## Gallus gallus VTA1 (Uncharacterized protein)

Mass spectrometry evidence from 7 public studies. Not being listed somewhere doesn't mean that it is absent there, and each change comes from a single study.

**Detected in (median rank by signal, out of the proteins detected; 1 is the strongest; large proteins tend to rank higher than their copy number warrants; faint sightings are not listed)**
brain: rank 850 of 6300 (1 study)
bursa of Fabricius (Gallus gallus with Reticuloendotheliosis virus): rank 1400 of 5600 (1 study)
chondrogenic micromass culture: rank 1700 of 5900 (1 study)
midbrain: rank 1700 of 5800 (1 study)
liver: rank 2200 of 5300 (1 study)
DT40 cells: rank 2300 of 5100 (2 studies, 2100 to 2500)

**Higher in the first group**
day 6 vs day 1 of chondrogenic culture — chondrogenic micromass cultures from chicken embryonic limb bud chondroprogenitor cells — 1.6x (n=3)